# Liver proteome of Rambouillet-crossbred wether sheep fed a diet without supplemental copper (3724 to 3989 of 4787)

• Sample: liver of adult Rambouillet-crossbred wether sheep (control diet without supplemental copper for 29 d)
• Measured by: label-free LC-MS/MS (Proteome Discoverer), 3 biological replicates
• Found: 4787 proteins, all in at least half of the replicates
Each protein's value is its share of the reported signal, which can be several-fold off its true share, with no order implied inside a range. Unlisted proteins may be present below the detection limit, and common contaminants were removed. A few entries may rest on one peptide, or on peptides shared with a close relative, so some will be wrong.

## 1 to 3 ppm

| gene | protein |
| --- | --- |
| ABCG8 | ATP-binding cassette sub-family G member 8 isoform X1 |
| ACP1 | Low molecular weight phosphotyrosine protein phosphatase |
| ACSF2 | Acyl-CoA synthetase family member 2 |
| ANP32E | Acidic leucine-rich nuclear phosphoprotein 32 family member |
| APTX | Aprataxin |
| ASPA | Aspartoacylase |
| ATG5 | Autophagy protein 5 |
| BAG1 | BAG family molecular chaperone regulator 1 |
| BAG5 | BAG cochaperone 5 |
| BCCIP | BRCA2 and CDKN1A-interacting protein |
| BRK1 | BRICK1 subunit of SCAR/WAVE actin nucleating complex |
| CD300LG | CD300 molecule like family member g |
| Cdk5 | Cyclin-dependent kinase 5 |
| CENPF | Centromere protein F |
| CIAPIN1 | Anamorsin |
| CLDN15 | Claudin |
| CLPB | Caseinolytic mitochondrial matrix peptidase chaperone subunit B |
| CNBP | CCHC-type zinc finger nucleic acid binding protein |
| CNRIP1 | CB1 cannabinoid receptor-interacting protein 1 |
| CORO1B | Coronin |
| CPB2 | Carboxypeptidase B2 |
| CYTB | Cytochrome b |
| DDX18 | ATP-dependent RNA helicase |
| DNAH2 | Dynein axonemal heavy chain 2 |
| DNM2 | dynamin GTPase |
| EDC4 | Enhancer of mRNA-decapping protein 4 |
| EFL1 | Elongation factor like GTPase 1 |
| EXOC5 | Exocyst complex component 5 |
| FKBP7 | peptidylprolyl isomerase |
| GCLM | GCS light chain |
| GGA1 | Golgi associated, gamma adaptin ear containing, ARF binding protein 1 |
| GNG11 | Guanine nucleotide-binding protein subunit gamma |
| GOLGA2 | Golgin A2 |
| GON7 | GON7 subunit of KEOPS complex |
| GTF2B | Transcription initiation factor IIB |
| HDAC10 | Histone deacetylase 10 |
| HSPA13 | Heat shock 70 kDa protein 13 |
| HYKK | Hydroxylysine kinase |
| IKBKG | Inhibitor of nuclear factor kappa B kinase regulatory subunit gamma |
| ITM2B | Integral membrane protein 2 |
| JEQ12_000097 | UDP-glycosyltransferases domain-containing protein |
| JEQ12_000139 | EVA1 domain-containing protein |
| JEQ12_000252 | Uncharacterized protein |
| JEQ12_000489 | cAMP-dependent protein kinase |
| JEQ12_000538 | C2H2 AKAP95-type domain-containing protein |
| JEQ12_000575 | Uncharacterized protein |
| JEQ12_000813 | Alpha-endosulfine |
| JEQ12_000846 | Tudor domain-containing protein |
| JEQ12_000926 | Interleukin-6 receptor subunit alpha |
| JEQ12_001682 | Ras-related protein Rap-2 |
| JEQ12_001711 | Transmembrane 4 L6 family member 1 |
| JEQ12_001717 | glycogenin glucosyltransferase |
| JEQ12_001732 | FAM69 protein-kinase domain-containing protein |
| JEQ12_001743 | Serine/threonine-protein kinase ATR |
| JEQ12_001780 | Armadillo repeat-containing protein 8 |
| JEQ12_001903 | GDP-fucose protein O-fucosyltransferase 2 |
| JEQ12_001940 | Claudin |
| JEQ12_002085 | Short transient receptor potential channel 4 |
| JEQ12_002162 | EF-hand domain-containing protein |
| JEQ12_002280 | FERM, ARHGEF and pleckstrin domain-containing protein 1 |
| JEQ12_002395 | Conserved oligomeric Golgi complex subunit 1 |
| JEQ12_002429 | Prokaryotic-type class I peptide chain release factors domain-containing protein |
| JEQ12_002457 | Large ribosomal subunit protein mL38 |
| JEQ12_002632 | Integrin beta |
| JEQ12_002652 | Uncharacterized protein |
| JEQ12_002679 | Ankyrin repeat and SOCS box protein 16 |
| JEQ12_003414 | RRM domain-containing protein |
| JEQ12_003415 | A-kinase anchor protein 1, mitochondrial |
| JEQ12_003810 | NAD(+) kinase |
| JEQ12_003853 | LIM zinc-binding domain-containing protein |
| JEQ12_004160 | Phosphatidylinositol 5-phosphate 4-kinase type-2 alpha |
| JEQ12_004284 | Uncharacterized protein |
| JEQ12_004356 | Uncharacterized protein |
| JEQ12_004382 | Transglutaminase-like domain-containing protein |
| JEQ12_004402 | DnaJ homolog subfamily C member 5 |
| JEQ12_004440 | Laminin subunit alpha-5 |
| JEQ12_004802 | Gamma-aminobutyric acid receptor-associated protein-like 2 |
| JEQ12_005058 | Core-binding factor subunit beta |
| JEQ12_005147 | Calretinin |
| JEQ12_005150 | Hydin adenylate kinase-like domain-containing protein |
| JEQ12_005388 | IRG-type G domain-containing protein |
| JEQ12_005729 | Immunoglobulin subtype domain-containing protein |
| JEQ12_005748 | U4/U6 small nuclear ribonucleoprotein Prp31 |
| JEQ12_006001 | Ig-like domain-containing protein |
| JEQ12_006324 | Nuclear pore complex protein Nup98-Nup96 |
| JEQ12_006336 | Folate receptor-like domain-containing protein |
| JEQ12_006436 | Suppressor of forked domain-containing protein |
| JEQ12_006459 | CD44 antigen |
| JEQ12_006495 | Peroxisomal membrane protein PEX16 |
| JEQ12_006782 | Microtubule-associated protein 1B |
| JEQ12_006936 | Zinc finger RNA-binding protein |
| JEQ12_007143 | Protein inturned |
| JEQ12_007520 | Ig-like domain-containing protein |
| JEQ12_007559 | 1-phosphatidylinositol 4-kinase |
| JEQ12_007964 | Adenosine deaminase domain-containing protein |
| JEQ12_008028 | KASH domain-containing protein |
| JEQ12_008173 | TOG domain-containing protein |
| JEQ12_008505 | Uncharacterized protein |
| JEQ12_008541 | Leucine zipper transcription factor-like protein 1 |
| JEQ12_008588 | Ribosomal protein/NADH dehydrogenase domain-containing protein |
| JEQ12_008664 | Trafficking protein particle complex subunit 12 |
| JEQ12_008703 | Alpha-1-acid glycoprotein |
| JEQ12_008834 | Caspase recruitment domain-containing protein 19 |
| JEQ12_009151 | Spermatogenesis-associated protein 6 N-terminal domain-containing protein |
| JEQ12_009154 | Cdc37 Hsp90 binding domain-containing protein |
| JEQ12_009193 | protein S-acyltransferase |
| JEQ12_009528 | Cytochrome b561 domain-containing protein |
| JEQ12_009771 | Cytochrome P450 20A1 |
| JEQ12_009773 | Ras-associated and pleckstrin homology domains-containing protein 1 |
| JEQ12_009829 | Insulin-like growth factor-binding protein 2 |
| JEQ12_009916 | Arf-GAP domain-containing protein |
| JEQ12_010003 | PUM-HD domain-containing protein |
| JEQ12_010101 | RRM domain-containing protein |
| JEQ12_010162 | Phospholipase A2 |
| JEQ12_010305 | Serine/threonine-protein kinase 38 |
| JEQ12_010847 | GDP-mannose 4,6-dehydratase |
| JEQ12_011135 | Uncharacterized protein |
| JEQ12_011150 | DNA-directed RNA polymerase II subunit RPB7 |
| JEQ12_011189 | 1-phosphatidylinositol 4,5-bisphosphate phosphodiesterase |
| JEQ12_011220 | Vacuolar protein sorting-associated protein 51 homolog |
| JEQ12_011235 | N-terminal kinase-like protein |
| JEQ12_011288 | Coiled-coil domain-containing protein 87 |
| JEQ12_011323 | T-box domain-containing protein |
| JEQ12_011387 | MOB kinase activator 2 |
| JEQ12_011486 | Pantothenate kinase 1 |
| JEQ12_011795 | Fucose mutarotase |
| JEQ12_012146 | Protein FAM234A |
| JEQ12_012151 | 39S ribosomal protein L28, mitochondrial |
| JEQ12_012314 | Glycosyl transferase family 1 domain-containing protein |
| JEQ12_012435 | Protein kinase C |
| JEQ12_012441 | Rho GTPase-activating protein 17 |
| JEQ12_012443 | Leucine carboxyl methyltransferase 1 |
| JEQ12_012577 | Rab5 GDP/GTP exchange factor |
| JEQ12_012592 | General transcription factor II-I |
| JEQ12_012830 | Exocyst complex component 8 |
| JEQ12_012856 | Tubulin-specific chaperone E |
| JEQ12_012941 | Peroxisomal leader peptide-processing protease |
| JEQ12_012946 | Uncharacterized protein |
| JEQ12_012960 | Sulfotransferase domain-containing protein |
| JEQ12_013017 | C-type lectin domain-containing protein |
| JEQ12_013097 | Uncharacterized protein |
| JEQ12_013147 | glycerophosphocholine cholinephosphodiesterase |
| JEQ12_013476 | Formin-binding protein 1 |
| JEQ12_013533 | PH domain-containing protein |
| JEQ12_013826 | COMM domain-containing protein 1 |
| JEQ12_013864 | Vesicle-associated membrane protein 8 |
| JEQ12_014769 | F-box only protein 7 |
| JEQ12_014947 | Tyrosine-protein kinase STYK1 |
| JEQ12_015240 | Polycystic kidney disease and receptor for egg jelly-related protein |
| JEQ12_015506 | Hepatocyte growth factor receptor |
| JEQ12_015621 | Insulin-like growth factor-binding protein 3 |
| JEQ12_015637 | NudC domain-containing protein 3 |
| JEQ12_015751 | Diacylglycerol kinase |
| JEQ12_015972 | J domain-containing protein |
| JEQ12_016041 | Transmembrane protein 161A |
| JEQ12_016106 | BRISC and BRCA1-A complex member 1 |
| JEQ12_016314 | 39S ribosomal protein L4, mitochondrial |
| JEQ12_016510 | Guanine nucleotide-binding protein subunit gamma |
| JEQ12_016631 | 5-phosphohydroxy-L-lysine phospho-lyase |
| JEQ12_016773 | Cytochrome b-c1 complex subunit 10 |
| JEQ12_017118 | C2H2-type domain-containing protein |
| JEQ12_017269 | Rap1 GTPase-GDP dissociation stimulator 1 |
| JEQ12_017543 | Protein kinase domain-containing protein |
| JEQ12_017727 | Geranylgeranyl transferase type-1 subunit beta |
| JEQ12_017992 | Ribonuclease A-domain domain-containing protein |
| JEQ12_018369 | Nesprin-2 |
| JEQ12_018627 | Malic enzyme |
| JEQ12_018927 | Uncharacterized protein |
| JEQ12_018978 | Fibronectin type-III domain-containing protein |
| JEQ12_019102 | COMM domain-containing protein 5 |
| JEQ12_019114 | Tonsoku-like protein |
| JEQ12_019490 | Ribonucleases P/MRP protein subunit POP1 |
| JEQ12_019519 | Cadherin domain-containing protein |
| JEQ12_019940 | Pre-rRNA-processing protein TSR2 homolog |
| JEQ12_019985 | Proteolipid protein 2 |
| JEQ12_019990 | PRA1 family protein |
| JEQ12_019999 | Mitochondrial import inner membrane translocase subunit TIM17 |
| JEQ12_020087 | Peptidyl-prolyl cis-trans isomerase |
| JEQ12_020352 | Transcriptional adapter |
| JEQ12_020405 | C1GALT1-specific chaperone 1 |
| JEQ12_020606 | RRM domain-containing protein |
| JEQ12_020624 | Tetraspanin |
| LOC101103906 | Tubulin gamma chain |
| LOC101108414 | Histone-lysine N-methyltransferase 2B-like |
| LOC101116076 | Ubiquinol-cytochrome-c reductase complex assembly factor 1 |
| LOC101117181 | Cytochrome C oxidase Copper Chaperone |
| LOC114108597 | Cytochrome P450 3A24-like |
| LOC114112996 | Mago homolog, exon junction complex subunit |
| LOC443348 | Pregnancy-specific antigen |
| MAPK9 | Stress-activated protein kinase JNK |
| MRPL24 | Mitochondrial ribosomal protein L24 |
| MRPS12 | Mitochondrial ribosomal protein S12 |
| MRPS9 | Mitochondrial ribosomal protein S9 |
| MYOC | Myocilin |
| NCBP2 | Nuclear cap-binding protein subunit 2 |
| NDUFAF4 | NADH dehydrogenase [ubiquinone] 1 alpha subcomplex assembly factor 4 |
| NEMF | Nuclear export mediator factor |
| NHP2 | NHP2 ribonucleoprotein |
| NMNAT3 | Nicotinamide-nucleotide adenylyltransferase |
| NRDC | Nardilysin convertase |
| NUBP2 | Cytosolic Fe-S cluster assembly factor NUBP2 |
| NUDCD1 | NudC domain-containing protein 1 |
| OMA1 | OMA1 zinc metallopeptidase |
| OXNAD1 | Oxidoreductase NAD binding domain containing 1 |
| PARD3 | Par-3 family cell polarity regulator |
| PEX2 | Peroxisome biogenesis factor 2 |
| PPFIBP1 | PPFIA binding protein 1 |
| PPIP5K2 | Inositol hexakisphosphate and diphosphoinositol-pentakisphosphate kinase |
| PPM1G | Protein phosphatase, Mg2+/Mn2+ dependent 1G |
| PPP1R2 | Protein phosphatase 1 regulatory inhibitor subunit 2 |
| PSME3 | Proteasome activator subunit 3 |
| RAB4A | Ras-related protein Rab-4 |
| RAI14 | Retinoic acid induced 14 |
| RASGRF1 | Ras protein specific guanine nucleotide releasing factor 1 |
| RBM3 | RNA binding motif protein 3 |
| RNF123 | Ring finger protein 123 |
| SDR42E1 | Short chain dehydrogenase/reductase family 42E, member 1 |
| SEC23B | Protein transport protein SEC23 |
| SETBP1 | SET binding protein 1 |
| SLC25A12 | Solute carrier family 25 member 12 |
| SLC27A4 | Solute carrier family 27 member 4 |
| SLC5A1 | Sodium/glucose cotransporter 1 |
| SLC5A6 | Solute carrier family 5 member 6 |
| SORBS2 | Sorbin and SH3 domain containing 2 |
| SQSTM1 | Sequestosome 1 |
| SRRM1 | Serine and arginine repetitive matrix 1 |
| STAM2 | Signal transducing adaptor molecule 2 |
| STARD5 | StAR related lipid transfer domain containing 5 |
| STK3 | non-specific serine/threonine protein kinase |
| STRN | Striatin |
| STX17 | Syntaxin 17 |
| TAF1C | TATA-box binding protein associated factor, RNA polymerase I subunit C |
| TBL1XR1 | TBL1X receptor 1 |
| TDO2 | Tryptophan 2,3-dioxygenase |
| TIMM29 | Translocase of inner mitochondrial membrane 29 |
| TNC | Tenascin C |
| TNPO3 | Transportin 3 |
| TPRKB | EKC/KEOPS complex subunit TPRKB |
| TRAPPC1 | Trafficking protein particle complex subunit |
| TRMT10C | tRNA methyltransferase 10 homolog C |
| TSPAN13 | Tetraspanin 13 |
| UBR1 | E3 ubiquitin-protein ligase |
| UNC13C | Unc-13 homolog C |
| USP24 | ubiquitinyl hydrolase 1 |
| VPS16 | Vacuolar protein sorting-associated protein 16 homolog |
| VSNL1 | Visinin like 1 |
| VTI1A | Vesicle transport through interaction with t-SNAREs 1A |
| W5NPE6 | Angiotensin II receptor associated protein |
| W5NRD3 | 39S ribosomal protein L23, mitochondrial |
| W5NS87 | Eva-1 homolog A, regulator of programmed cell death |
| W5NUX2 | DNA-(apurinic or apyrimidinic site) endonuclease |
| W5NWU4 | Sushi domain-containing protein |
| W5P3G5 | Profilin |
| W5P7W4 | Podocalyxin |
| W5P9M1 | MISP family member 3 |
| W5PBJ5 | Cytochrome P450 |
| W5PHU9 | Calcium homeostasis modulator family member 5 |
| W5PNE9 | Huntingtin interacting protein K |
| W5PYC9 | Sushi domain-containing protein |
| W5Q2M6 | N-acetylglucosaminyldiphosphodolichol N-acetylglucosaminyltransferase |
| W5Q3C8 | Mitochondrial ribosomal protein L43 |
| W5QIW7 | EF-hand domain-containing protein |
| WASHC2C | WASH complex subunit 2C |
| WBP11 | WW domain binding protein 11 |
| XAF1 | XIAP associated factor 1 |
| ZMYND15 | Zinc finger MYND-type containing 15 |